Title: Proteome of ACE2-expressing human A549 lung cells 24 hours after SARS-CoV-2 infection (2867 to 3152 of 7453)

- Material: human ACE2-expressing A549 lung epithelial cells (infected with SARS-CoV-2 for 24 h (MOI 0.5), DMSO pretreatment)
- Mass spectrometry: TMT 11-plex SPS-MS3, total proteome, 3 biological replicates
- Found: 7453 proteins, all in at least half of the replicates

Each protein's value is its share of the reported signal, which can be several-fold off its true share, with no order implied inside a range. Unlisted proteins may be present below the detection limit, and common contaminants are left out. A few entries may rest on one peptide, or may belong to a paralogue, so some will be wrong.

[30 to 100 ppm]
gene	description	organism
7a	ORF7a protein	Severe acute respiratory syndrome coronavirus 2
ABCC2	ATP-binding cassette sub-family C member 2	Homo sapiens
ABHD11	sn-1-specific diacylglycerol lipase ABHD11	Homo sapiens
ACOX1	Peroxisomal acyl-coenzyme A oxidase 1	Homo sapiens
AFDN	Afadin	Homo sapiens
AFG2A	ATPase family gene 2 protein homolog A	Homo sapiens
AIFM2	Ferroptosis suppressor protein 1	Homo sapiens
AKT1S1	Proline-rich AKT1 substrate 1	Homo sapiens
ANAPC1	Anaphase-promoting complex subunit 1	Homo sapiens
ANKLE2	Ankyrin repeat and LEM domain-containing protein 2	Homo sapiens
ANTXR1	Anthrax toxin receptor 1	Homo sapiens
AP3M1	AP-3 complex subunit mu-1	Homo sapiens
ARF5	ADP-ribosylation factor 5	Homo sapiens
ARF6	ADP-ribosylation factor 6	Homo sapiens
ARFGEF2	Brefeldin A-inhibited guanine nucleotide-exchange protein 2	Homo sapiens
ARL1	ADP-ribosylation factor-like protein 1	Homo sapiens
ARPC1A	Actin-related protein 2/3 complex subunit 1A	Homo sapiens
ASMTL	Probable bifunctional dTTP/UTP pyrophosphatase/methyltransferase protein	Homo sapiens
ATP2B4	Plasma membrane calcium-transporting ATPase 4	Homo sapiens
ATP5MG	ATP synthase F(0) complex subunit g, mitochondrial	Homo sapiens
ATP6V0A2	V-type proton ATPase 116 kDa subunit a 2	Homo sapiens
ATP6V1B1	V-type proton ATPase subunit B, kidney isoform	Homo sapiens
BAIAP2	BAR/IMD domain-containing adapter protein 2	Homo sapiens
BCAR1	Breast cancer anti-estrogen resistance protein 1	Homo sapiens
BDH2	Dehydrogenase/reductase SDR family member 6	Homo sapiens
BID	BH3-interacting domain death agonist	Homo sapiens
BPHL	Serine hydrolase BPHL	Homo sapiens
BRD4	Bromodomain-containing protein 4	Homo sapiens
BRK1	Protein BRICK1	Homo sapiens
C11orf98	Uncharacterized protein C11orf98	Homo sapiens
CAMSAP2	Calmodulin-regulated spectrin-associated protein 2	Homo sapiens
CARS2	Probable cysteine--tRNA ligase, mitochondrial	Homo sapiens
CC2D1A	Coiled-coil and C2 domain-containing protein 1A	Homo sapiens
CCDC51	Mitochondrial potassium channel	Homo sapiens
CCNK	Cyclin-K	Homo sapiens
CD46	Membrane cofactor protein	Homo sapiens
CDC40	Pre-mRNA-processing factor 17	Homo sapiens
CDK2	Cyclin-dependent kinase 2	Homo sapiens
CEP290	Centrosomal protein of 290 kDa	Homo sapiens
CFDP1	Craniofacial development protein 1	Homo sapiens
CHD1L	Chromodomain-helicase-DNA-binding protein 1-like	Homo sapiens
CHDH	Choline dehydrogenase, mitochondrial	Homo sapiens
CHMP3	Charged multivesicular body protein 3	Homo sapiens
CHP1	Calcineurin B homologous protein 1	Homo sapiens
CKS2	Cyclin-dependent kinases regulatory subunit 2	Homo sapiens
CLPTM1	Putative lipid scramblase CLPTM1	Homo sapiens
CMC4	Cx9C motif-containing protein 4	Homo sapiens
CMTR1	Cap-specific mRNA (nucleoside-2'-O-)-methyltransferase 1	Homo sapiens
CNPY3	Protein canopy homolog 3	Homo sapiens
COG4	Conserved oligomeric Golgi complex subunit 4	Homo sapiens
COG5	Conserved oligomeric Golgi complex subunit 5	Homo sapiens
COG6	Conserved oligomeric Golgi complex subunit 6	Homo sapiens
COMMD10	COMM domain-containing protein 10	Homo sapiens
COPZ1	Coatomer subunit zeta-1	Homo sapiens
COQ8B	Atypical kinase COQ8B, mitochondrial	Homo sapiens
COQ9	Ubiquinone biosynthesis protein COQ9, mitochondrial	Homo sapiens
CP	Ceruloplasmin	Homo sapiens
CPSF2	Cleavage and polyadenylation specificity factor subunit 2	Homo sapiens
CTSA	Lysosomal protective protein	Homo sapiens
CTSH	Pro-cathepsin H	Homo sapiens
DBR1	Lariat debranching enzyme	Homo sapiens
DCAF7	DDB1- and CUL4-associated factor 7	Homo sapiens
DCXR	L-xylulose reductase	Homo sapiens
DDX10	Probable ATP-dependent RNA helicase DDX10	Homo sapiens
DDX20	Probable ATP-dependent RNA helicase DDX20	Homo sapiens
DDX56	Probable ATP-dependent RNA helicase DDX56	Homo sapiens
DENND10	DENN domain-containing protein 10	Homo sapiens
DERL1	Derlin-1	Homo sapiens
DIS3L2	DIS3-like exonuclease 2	Homo sapiens
DLGAP4	Disks large-associated protein 4	Homo sapiens
DNPEP	Aspartyl aminopeptidase	Homo sapiens
DOCK10	Dedicator of cytokinesis protein 10	Homo sapiens
DPM1	Dolichol-phosphate mannosyltransferase subunit 1	Homo sapiens
DTD1	D-aminoacyl-tRNA deacylase 1	Homo sapiens
DYNLL2	Dynein light chain 2, cytoplasmic	Homo sapiens
EARS2	Nondiscriminating glutamyl-tRNA synthetase EARS2, mitochondrial	Homo sapiens
EDC3	Enhancer of mRNA-decapping protein 3	Homo sapiens
EEFSEC	Selenocysteine-specific elongation factor	Homo sapiens
EHBP1L1	EH domain-binding protein 1-like protein 1	Homo sapiens
EHD3	EH domain-containing protein 3	Homo sapiens
ERICH5	Glutamate-rich protein 5	Homo sapiens
EXOSC5	Exosome complex component RRP46	Homo sapiens
FAM120C	Constitutive coactivator of PPAR-gamma-like protein 2	Homo sapiens
FAM162A	Protein FAM162A	Homo sapiens
FBLIM1	Filamin-binding LIM protein 1	Homo sapiens
FCHO2	F-BAR domain only protein 2	Homo sapiens
FGD6	FYVE, RhoGEF and PH domain-containing protein 6	Homo sapiens
FKBP11	Peptidyl-prolyl cis-trans isomerase FKBP11	Homo sapiens
FLRT3	Leucine-rich repeat transmembrane protein FLRT3	Homo sapiens
FNBP1L	Formin-binding protein 1-like	Homo sapiens
FNDC3B	Fibronectin type III domain-containing protein 3B	Homo sapiens
FOCAD	Focadhesin	Homo sapiens
FPGT	Fucose-1-phosphate guanylyltransferase	Homo sapiens
FTH1	Ferritin heavy chain	Homo sapiens
FXN	Frataxin, mitochondrial	Homo sapiens
GET4	Golgi to ER traffic protein 4 homolog	Homo sapiens
GFM2	Ribosome-releasing factor 2, mitochondrial	Homo sapiens
GJA1	Gap junction alpha-1 protein	Homo sapiens
GMPPB	Mannose-1-phosphate guanylyltransferase catalytic subunit beta	Homo sapiens
GNAI3	Guanine nucleotide-binding protein G(i) subunit alpha-3	Homo sapiens
GNS	N-acetylglucosamine-6-sulfatase	Homo sapiens
GOLPH3	Golgi phosphoprotein 3	Homo sapiens
GPHN	Gephyrin	Homo sapiens
GPKOW	G-patch domain and KOW motifs-containing protein	Homo sapiens
GRAMD1B	Protein Aster-B	Homo sapiens
GTF2F2	General transcription factor IIF subunit 2	Homo sapiens
HARS2	Histidine--tRNA ligase, mitochondrial	Homo sapiens
HDDC2	5'-deoxynucleotidase HDDC2	Homo sapiens
HEATR3	HEAT repeat-containing protein 3	Homo sapiens
HECTD3	E3 ubiquitin-protein ligase HECTD3	Homo sapiens
HELLS	Lymphoid-specific helicase	Homo sapiens
HLTF	Helicase-like transcription factor	Homo sapiens
HPCAL1	Hippocalcin-like protein 1	Homo sapiens
IDH3G	Isocitrate dehydrogenase [NAD] subunit gamma, mitochondrial	Homo sapiens
IFIT3	Interferon-induced protein with tetratricopeptide repeats 3	Homo sapiens
IFIT5	Interferon-induced protein with tetratricopeptide repeats 5	Homo sapiens
IGF2BP2	Insulin-like growth factor 2 mRNA-binding protein 2	Homo sapiens
IGFBP7	Insulin-like growth factor-binding protein 7	Homo sapiens
INTS13	Integrator complex subunit 13	Homo sapiens
ISOC2	Isochorismatase domain-containing protein 2	Homo sapiens
ITPRID2	Protein ITPRID2	Homo sapiens
JMJD6	Bifunctional arginine demethylase and lysyl-hydroxylase JMJD6	Homo sapiens
KIAA1217	Sickle tail protein homolog	Homo sapiens
KIDINS220	Kinase D-interacting substrate of 220 kDa	Homo sapiens
KIF15	Kinesin-like protein KIF15	Homo sapiens
KIF1B	Kinesin-like protein KIF1B	Homo sapiens
KRI1	Protein KRI1 homolog	Homo sapiens
KYAT3	Kynurenine--oxoglutarate transaminase 3	Homo sapiens
LARS2	Leucine--tRNA ligase, mitochondrial	Homo sapiens
LCN2	Neutrophil gelatinase-associated lipocalin	Homo sapiens
LDLR	Low-density lipoprotein receptor	Homo sapiens
LUC7L	Putative RNA-binding protein Luc7-like 1	Homo sapiens
MAP1LC3B2	Microtubule-associated protein 1 light chain 3 beta 2	Homo sapiens
MAP2K4	Dual specificity mitogen-activated protein kinase kinase 4	Homo sapiens
MAP7D1	MAP7 domain-containing protein 1	Homo sapiens
MCCC1	Methylcrotonoyl-CoA carboxylase subunit alpha, mitochondrial	Homo sapiens
MET	Hepatocyte growth factor receptor	Homo sapiens
METTL13	eEF1A lysine and N-terminal methyltransferase	Homo sapiens
MFAP1	Microfibrillar-associated protein 1	Homo sapiens
MFGE8	Lactadherin	Homo sapiens
MGLL	Monoglyceride lipase	Homo sapiens
MGME1	Mitochondrial genome maintenance exonuclease 1	Homo sapiens
MICAL3	[F-actin]-monooxygenase MICAL3	Homo sapiens
MMGT1	ER membrane protein complex subunit 5	Homo sapiens
MPDZ	Multiple PDZ domain protein	Homo sapiens
MPHOSPH6	M-phase phosphoprotein 6	Homo sapiens
MRPL12	Large ribosomal subunit protein bL12m	Homo sapiens
MRPL15	Large ribosomal subunit protein uL15m	Homo sapiens
MRPL17	Large ribosomal subunit protein bL17m	Homo sapiens
MRPL30	Large ribosomal subunit protein uL30m	Homo sapiens
MRPL41	Large ribosomal subunit protein mL41	Homo sapiens
MRPL44	Large ribosomal subunit protein mL44	Homo sapiens
MRPL45	Large ribosomal subunit protein mL45	Homo sapiens
MRPL47	Large ribosomal subunit protein uL29m	Homo sapiens
MRPL55	Large ribosomal subunit protein mL55	Homo sapiens
MRPS17	Small ribosomal subunit protein uS17m	Homo sapiens
MTHFD2	Bifunctional methylenetetrahydrofolate dehydrogenase/cyclohydrolase, mitochondrial	Homo sapiens
MVD	Diphosphomevalonate decarboxylase	Homo sapiens
MVK	Mevalonate kinase	Homo sapiens
MYH2	Myosin-2	Homo sapiens
MYO5C	Unconventional myosin-Vc	Homo sapiens
NBAS	NBAS subunit of NRZ tethering complex	Homo sapiens
NCOA7	Nuclear receptor coactivator 7	Homo sapiens
NDUFB4	NADH dehydrogenase [ubiquinone] 1 beta subcomplex subunit 4	Homo sapiens
NDUFB9	NADH dehydrogenase [ubiquinone] 1 beta subcomplex subunit 9	Homo sapiens
NECAP2	Adaptin ear-binding coat-associated protein 2	Homo sapiens
NEPRO	Nucleolus and neural progenitor protein	Homo sapiens
NFS1	Cysteine desulfurase	Homo sapiens
NOP53	Ribosome biogenesis protein NOP53	Homo sapiens
NOP9	Nucleolar protein 9	Homo sapiens
NRAS	GTPase NRas	Homo sapiens
NUP58	Nucleoporin p58/p45	Homo sapiens
NXN	Nucleoredoxin	Homo sapiens
PALS1	Protein PALS1	Homo sapiens
PARG	Poly(ADP-ribose) glycohydrolase	Homo sapiens
PATL1	Protein PAT1 homolog 1	Homo sapiens
PAXX	Protein PAXX	Homo sapiens
PCF11	Pre-mRNA cleavage complex 2 protein Pcf11	Homo sapiens
PDCD10	Programmed cell death protein 10	Homo sapiens
PDE3A	cGMP-inhibited 3',5'-cyclic phosphodiesterase 3A	Homo sapiens
PDPK1	3-phosphoinositide-dependent protein kinase 1	Homo sapiens
PEX1	Peroxisomal ATPase PEX1	Homo sapiens
PHGDH	D-3-phosphoglycerate dehydrogenase	Homo sapiens
PHRF1	PHD and RING finger domain-containing protein 1	Homo sapiens
PI4K2A	Phosphatidylinositol 4-kinase type 2-alpha	Homo sapiens
PIN1	Peptidyl-prolyl cis-trans isomerase NIMA-interacting 1	Homo sapiens
PKP2	Plakophilin-2	Homo sapiens
PLOD1	Procollagen-lysine,2-oxoglutarate 5-dioxygenase 1	Homo sapiens
PLRG1	Pleiotropic regulator 1	Homo sapiens
PLXND1	Plexin-D1	Homo sapiens
POLR2H	DNA-directed RNA polymerases I, II, and III subunit RPABC3	Homo sapiens
POLR3A	DNA-directed RNA polymerase III subunit RPC1	Homo sapiens
PPM1F	Protein phosphatase 1F	Homo sapiens
PPP1CB	Serine/threonine-protein phosphatase PP1-beta catalytic subunit	Homo sapiens
PPP1R18	Phostensin	Homo sapiens
PPP1R7	Protein phosphatase 1 regulatory subunit 7	Homo sapiens
PPP1R8	Nuclear inhibitor of protein phosphatase 1	Homo sapiens
PPP3CA	Protein phosphatase 3 catalytic subunit alpha	Homo sapiens
PPP4R3B	Serine/threonine-protein phosphatase 4 regulatory subunit 3B	Homo sapiens
PPWD1	Peptidylprolyl isomerase domain and WD repeat-containing protein 1	Homo sapiens
PREB	Guanine nucleotide-exchange factor SEC12	Homo sapiens
PRMT3	Protein arginine N-methyltransferase 3	Homo sapiens
PSMB9	Proteasome subunit beta type-9	Homo sapiens
PTPN9	Tyrosine-protein phosphatase non-receptor type 9	Homo sapiens
PUDP	Pseudouridine-5'-phosphatase	Homo sapiens
PWP2	Periodic tryptophan protein 2 homolog	Homo sapiens
RAB4A	Ras-related protein Rab-4A	Homo sapiens
RAB4B	Ras-related protein Rab-4B	Homo sapiens
RAB5B	Ras-related protein Rab-5B	Homo sapiens
RABEPK	Rab9 effector protein with kelch motifs	Homo sapiens
RABL6	Rab-like protein 6	Homo sapiens
RALB	Ras-related protein Ral-B	Homo sapiens
RAPH1	Ras-associated and pleckstrin homology domains-containing protein 1	Homo sapiens
RAVER1	Ribonucleoprotein PTB-binding 1	Homo sapiens
RBM15	RNA-binding protein 15	Homo sapiens
RBM6	RNA-binding protein 6	Homo sapiens
RDH13	Retinol dehydrogenase 13	Homo sapiens
REEP3	Receptor expression-enhancing protein 3	Homo sapiens
RIN2	Ras and Rab interactor 2	Homo sapiens
RMDN1	Regulator of microtubule dynamics protein 1	Homo sapiens
RNF114	E3 ubiquitin-protein ligase RNF114	Homo sapiens
RSL24D1	Probable ribosome biogenesis protein RLP24	Homo sapiens
RSRC2	Arginine/serine-rich coiled-coil protein 2	Homo sapiens
SACM1L	Phosphatidylinositol-3-phosphatase SAC1	Homo sapiens
SAMD4B	Protein Smaug homolog 2	Homo sapiens
SCAF8	SR-related and CTD-associated factor 8	Homo sapiens
SCCPDH	Saccharopine dehydrogenase-like oxidoreductase	Homo sapiens
SCPEP1	Retinoid-inducible serine carboxypeptidase	Homo sapiens
SEH1L	Nucleoporin SEH1	Homo sapiens
SEL1L	Protein sel-1 homolog 1	Homo sapiens
SLC27A4	Long-chain fatty acid transport protein 4	Homo sapiens
SLC4A7	Sodium bicarbonate cotransporter 3	Homo sapiens
SMARCB1	SWI/SNF-related matrix-associated actin-dependent regulator of chromatin subfamily B member 1	Homo sapiens
SMARCD2	SWI/SNF-related matrix-associated actin-dependent regulator of chromatin subfamily D member 2	Homo sapiens
SMARCE1	SWI/SNF-related matrix-associated actin-dependent regulator of chromatin subfamily E member 1	Homo sapiens
SMC5	Structural maintenance of chromosomes protein 5	Homo sapiens
SMG1	Serine/threonine-protein kinase SMG1	Homo sapiens
SNRPG	Small nuclear ribonucleoprotein G	Homo sapiens
SNX17	Sorting nexin-17	Homo sapiens
SPAG1	Sperm-associated antigen 1	Homo sapiens
SPAG7	Sperm-associated antigen 7	Homo sapiens
SPG21	Maspardin	Homo sapiens
SRGAP2	SLIT-ROBO Rho GTPase-activating protein 2	Homo sapiens
SRSF11	Serine/arginine-rich splicing factor 11	Homo sapiens
STAMBP	STAM-binding protein	Homo sapiens
STRN4	Striatin-4	Homo sapiens
SUPV3L1	ATP-dependent RNA helicase SUPV3L1, mitochondrial	Homo sapiens
TBC1D2	TBC1 domain family member 2A	Homo sapiens
TBC1D23	TBC1 domain family member 23	Homo sapiens
TBC1D4	TBC1 domain family member 4	Homo sapiens
TELO2	Telomere length regulation protein TEL2 homolog	Homo sapiens
TERF2IP	Telomeric repeat-binding factor 2-interacting protein 1	Homo sapiens
THSD7A	Thrombospondin type-1 domain-containing protein 7A	Homo sapiens
TIA1	Cytotoxic granule associated RNA binding protein TIA1	Homo sapiens
TM9SF2	Transmembrane 9 superfamily member 2	Homo sapiens
TMED3	Transmembrane emp24 domain-containing protein 3	Homo sapiens
TMEM214	Transmembrane protein 214	Homo sapiens
TMF1	TATA element modulatory factor	Homo sapiens
TMTC3	Protein O-mannosyl-transferase TMTC3	Homo sapiens
TOR4A	Torsin-4A	Homo sapiens
TP53RK	EKC/KEOPS complex subunit TP53RK	Homo sapiens
TRIM33	E3 ubiquitin-protein ligase TRIM33	Homo sapiens
TRIM56	E3 ubiquitin-protein ligase TRIM56	Homo sapiens
TRMT1L	tRNA (guanine(27)-N(2))-dimethyltransferase	Homo sapiens
TRUB1	Pseudouridylate synthase TRUB1	Homo sapiens
TSPAN15	Tetraspanin-15	Homo sapiens
TUBGCP2	Gamma-tubulin complex component 2	Homo sapiens
UBE2Q1	Ubiquitin-conjugating enzyme E2 Q1	Homo sapiens
UFM1	Ubiquitin-fold modifier 1	Homo sapiens
UQCR10	Cytochrome b-c1 complex subunit 9	Homo sapiens
URI1	Unconventional prefoldin RPB5 interactor 1	Homo sapiens
USP13	Ubiquitin carboxyl-terminal hydrolase 13	Homo sapiens
VPS11	Vacuolar protein sorting-associated protein 11 homolog	Homo sapiens
VPS18	Vacuolar protein sorting-associated protein 18 homolog	Homo sapiens
VPS36	Vacuolar protein-sorting-associated protein 36	Homo sapiens
VPS45	Vacuolar protein sorting-associated protein 45	Homo sapiens
WAPL	Wings apart-like protein homolog	Homo sapiens
WDR26	WD repeat-containing protein 26	Homo sapiens
WDR45	WD repeat domain phosphoinositide-interacting protein 4	Homo sapiens
WDR74	WD repeat-containing protein 74	Homo sapiens
WDR77	Methylosome protein WDR77	Homo sapiens
XRCC4	DNA repair protein XRCC4	Homo sapiens
ZC3H13	Zinc finger CCCH domain-containing protein 13	Homo sapiens
ZMAT2	Zinc finger matrin-type protein 2	Homo sapiens
ZNF609	Zinc finger protein 609	Homo sapiens
ZPR1	Zinc finger protein ZPR1	Homo sapiens